== Caenorhabditis elegans plpp-1.3 (AcidPPc domain-containing protein) [Q19403] ==

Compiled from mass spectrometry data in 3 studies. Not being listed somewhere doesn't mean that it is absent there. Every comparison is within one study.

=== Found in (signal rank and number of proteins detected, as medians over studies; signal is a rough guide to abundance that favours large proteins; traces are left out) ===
whole organism | no. 3100 of 5300 (1 study)
whole animal | no. 3500 of 6000 (1 study)
young adult | no. 3300 of 4900 (1 study)